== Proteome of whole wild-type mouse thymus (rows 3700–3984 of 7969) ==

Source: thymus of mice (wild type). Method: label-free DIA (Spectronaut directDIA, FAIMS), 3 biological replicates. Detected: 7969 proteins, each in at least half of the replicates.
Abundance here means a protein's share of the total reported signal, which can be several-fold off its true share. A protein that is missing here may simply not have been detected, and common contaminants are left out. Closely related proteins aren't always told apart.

gene,abundance (ppm),found_in
Cd2,17,3/3
Smad4,17,3/3
Lama5,17,3/3
Tbp,17,3/3
Pnpo,17,3/3
Cebpz,17,3/3
Kif21b,17,3/3
Mrpl47,17,3/3
Ptpre,17,3/3
Prkra,17,3/3
Ivns1abp,17,3/3
Spast,17,3/3
Wdr55,17,3/3
Nbn,17,3/3
Mapk10,17,3/3
Rars2,17,3/3
Mrpl23,17,3/3
Camk1d,17,3/3
Traf6,17,3/3
Znf219,17,3/3
Snap91,17,3/3
Sp1,17,3/3
Tmem214,17,3/3
Ciapin1,17,3/3
Pggt1b,17,3/3
Tppp,16,3/3
Etnk1,16,3/3
Nudt9,16,3/3
Zdhhc13,16,3/3
Riox1,16,3/3
Parp14,16,3/3
Pkn2,16,3/3
Plpp3,16,3/3
Virma,16,3/3
Tspo,16,3/3
Gnaq,16,3/3
Chil3,16,3/3
Bptf,16,3/3
Spg21,16,3/3
Fam76b,16,3/3
Scyl1,16,3/3
Smc5,16,3/3
Paxbp1,16,3/3
Kmt2d,16,3/3
Wdr11,16,3/3
Dgcr8,16,3/3
Ints14,16,3/3
Shc1,16,3/3
Tmem70,16,3/3
Kat6b,16,3/3
Prcp,16,3/3
Lyrm4,16,3/3
Otud6b,16,3/3
Tmlhe,16,3/3
Poglut1,16,3/3
Prpf39,16,3/3
Fbxo38,16,3/3
Akap9,16,3/3
Prkrip1,16,3/3
Pwwp3a,16,3/3
Ppp1r2,16,3/3
Mphosph8,16,3/3
Nbas,16,3/3
Aars2,16,3/3
Fbln5,16,3/3
Scaf11,16,3/3
Riok3,16,3/3
Stambpl1,16,3/3
Cmpk2,16,3/3
Ifih1,16,3/3
Csrp2,16,3/3
Chchd4,16,3/3
Tom1,16,3/3
Rbm34,16,3/3
Cyth4,16,3/3
Mau2,16,3/3
Rbm15b,16,3/3
Eipr1,16,3/3
Slc25a42,16,3/3
Nsmce4a,16,3/3
Cdca7,16,3/3
Golgb1,16,3/3
Zc3h7b,16,3/3
Wdr91,16,3/3
Arfgap1,16,3/3
Dctpp1,16,3/3
Cgn,16,3/3
Lrba,16,3/3
Sugp1,16,3/3
Tbc1d9b,16,3/3
Dctn6,16,3/3
Tbc1d17,16,3/3
Clpb,16,3/3
Stk39,16,3/3
Cep43,16,3/3
Gpr89,16,3/3
Phc2,16,3/3
Osbpl11,16,3/3
Lage3,16,3/3
Anapc4,16,3/3
Ints6,16,3/3
Mef2d,16,3/3
Snf8,16,3/3
Cep55,16,3/3
Plk1,16,3/3
Hgh1,16,3/3
Sdcbp,16,3/3
Dgka,16,3/3
Rragc,16,3/3
Enah,16,3/3
Brd1,16,3/3
Gabpb1,16,3/3
Gnl3l,16,3/3
Tmem256,16,3/3
Scaf8,16,3/3
Pex11b,16,3/3
Rpf1,16,3/3
Fut8,16,3/3
Wdr75,16,3/3
Tax1bp1,16,3/3
Coil,16,3/3
Heatr5b,16,3/3
Cdc42bpb,16,3/3
Zgpat,16,3/3
Cxxc1,16,3/3
Pld1,16,3/3
Afg3l1,16,3/3
Exoc4,16,3/3
Chrac1,16,3/3
Cmss1,16,3/3
Wasl,16,3/3
Psmb5,16,3/3
Cog1,16,3/3
Vps52,16,3/3
Ahsa2,16,3/3
Gcdh,16,3/3
S100a16,16,3/3
Pofut1,16,3/3
Kti12,16,3/3
Vma22,16,3/3
Pih1d1,16,3/3
Oard1,16,3/3
Washc1,16,3/3
Trmt1l,16,3/3
Ecsit,16,3/3
Cactin,16,3/3
Cenpe,15,3/3
Nr2c2,15,3/3
Mettl13,15,3/3
Pex5,15,3/3
Gng2,15,3/3
Setd7,15,3/3
Lclat1,15,3/3
Usf1,15,3/3
Vps13c,15,3/3
Ints8,15,3/3
Stx6,15,3/3
Mrpl40,15,3/3
Mfsd10,15,3/3
Ngly1,15,3/3
Hdac6,15,3/3
Dbr1,15,3/3
Arl6ip6,15,3/3
Klf13,15,3/3
Pus7l,15,3/3
Cd1d1,15,3/3
Clptm1,15,3/3
Dnajc17,15,3/3
Med4,15,3/3
Nelfe,15,3/3
Mrps35,15,3/3
Samd1,15,3/3
Babam1,15,3/3
Sbf1,15,3/3
Serhl,15,3/3
Ank1,15,3/3
Ssbp2,15,3/3
Cetn2,15,3/3
Isca2,15,3/3
C1d,15,3/3
Soat1,15,3/3
Nbeal2,15,3/3
Fuca1,15,3/3
Fabp3,15,2/3
Pvr,15,3/3
Hip1r,15,3/3
Rel,15,3/3
Mtfr1l,15,3/3
Arpp21,15,3/3
Scnm1,15,3/3
Vps11,15,3/3
Rfx1,15,3/3
Chlsn,15,3/3
Smarcal1,15,3/3
Rxrb,15,3/3
Larp4b,15,3/3
Eri3,15,3/3
Dars2,15,3/3
Dph7,15,3/3
Rbpj,15,3/3
Lmf2,15,3/3
Coa7,15,3/3
Rasa1,15,3/3
Ahsg,15,3/3
Sphk2,15,3/3
Znf22,15,3/3
Tnks1bp1,15,3/3
Senp7,15,3/3
Fetub,15,3/3
Clip2,15,3/3
Uros,15,3/3
Cfb,15,3/3
Vwa8,15,3/3
Dmap1,15,3/3
Trafd1,15,3/3
Ascc2,15,3/3
Shcbp1,15,3/3
Ankrd17,15,3/3
C5,15,3/3
Acsl3,15,3/3
Plxnb2,15,3/3
Arfgef2,15,3/3
Wdr44,15,3/3
Csnk1d,15,3/3
Dcaf7,15,3/3
Ccnt1,15,3/3
Smap,15,3/3
Mrps6,15,3/3
Wdr4,15,3/3
Trim21,15,3/3
Snca,15,3/3
Vps35l,15,3/3
Lactb,15,3/3
Krt20,15,3/3
Slfn9,15,3/3
Rdh14,15,3/3
Card11,15,3/3
Lmo7,15,3/3
Ehmt1,15,3/3
Abtb3,15,3/3
Pla2g15,15,3/3
Cdk5,15,3/3
Sfswap,15,3/3
Cdk5rap3,15,3/3
Rps6kb1,15,3/3
Ankrd46,15,3/3
Faah,15,3/3
Aif1l,15,3/3
Tox4,15,3/3
Akap8l,15,3/3
Gys1,15,3/3
Dennd4c,15,3/3
Armt1,15,3/3
Fntb,15,3/3
Scpep1,15,3/3
Cryzl1,15,3/3
Hook3,15,3/3
Pelo,15,3/3
Zfand6,15,3/3
Cep170,15,3/3
Map1b,15,3/3
Steap3,15,3/3
Cox7a1,15,3/3
Cdk7,15,3/3
Ddx31,15,3/3
Stx18,15,3/3
Dhodh,15,3/3
Nfatc2ip,15,3/3
Maz,15,3/3
Surf1,15,3/3
Tamm41,15,3/3
Nucb2,15,3/3
Cwc25,15,3/3
Mme,15,3/3
Txnip,14,3/3
Dennd10,14,3/3
Klc2,14,3/3
Atxn7l3b,14,3/3
Slc25a51,14,3/3
Atf7ip,14,3/3
Slc9a8,14,3/3
Med20,14,3/3
Ints12,14,3/3
Mrps9,14,3/3
Polr1a,14,3/3